== Staphylococcus aureus SAUSA300_1962 – PhiPVL ORF39-like protein ==

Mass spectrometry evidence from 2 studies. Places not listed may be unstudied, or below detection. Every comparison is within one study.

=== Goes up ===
  6 µM L15 (5 h) vs DMSO, in Staphylococcus aureus USA300 Lac (JE2) cells: 9.3-fold (n=4)
  growth on bovine serum vs growth on BHI, in Staphylococcus aureus JE2 (MRSA) cultures grown on agar: 2.2-fold (n=5)
  growth in milk vs growth on BHI, in Staphylococcus aureus JE2 (MRSA) cultures grown on agar: 3.6-fold (n=5)